# Amino acids and nicotinamide cofactors in Escherichia coli K-12 MG1655 growing on glucose (HILIC positive mode)

Wild-type Escherichia coli K-12 MG1655 was grown aerobically in a bioreactor on glucose minimal medium buffered with MOPS and harvested in exponential phase. Metabolites were extracted with methanol, chloroform and water, spiked with a 13C-labelled internal standard, and measured by HILIC LC-MS in positive ion mode.

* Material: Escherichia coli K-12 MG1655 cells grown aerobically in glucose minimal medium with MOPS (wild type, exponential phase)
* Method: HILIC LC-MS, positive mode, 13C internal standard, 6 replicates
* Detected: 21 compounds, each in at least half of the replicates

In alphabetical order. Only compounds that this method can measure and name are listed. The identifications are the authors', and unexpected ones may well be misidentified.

* Alanine
* Arginine
* Asparagine
* Aspartic acid
* Glutamic acid
* Glutamine
* Glycine
* Histidine
* Isoleucine
* Leucine
* Lysine
* Methionine
* NAD+
* NADPH
* Phenylalanine
* Proline
* Serine
* Threonine
* Tryptophan
* Tyrosine
* Valine

This positive-mode panel covers 19 proteinogenic amino acids (all but cysteine) plus NAD+ and NADPH. The six replicates are three biological cultures, each measured twice.